# crp (C-reactive protein), Danio rerio [Q0IIP8]

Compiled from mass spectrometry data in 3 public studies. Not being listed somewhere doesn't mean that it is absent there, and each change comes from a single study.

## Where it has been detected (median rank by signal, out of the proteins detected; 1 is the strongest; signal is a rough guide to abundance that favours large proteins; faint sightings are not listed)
- embryo: rank 480 of 7700 (1 study)
- sperm: rank 2900 of 4700 (1 study)
- liver: rank 3600 of 5200 (1 study)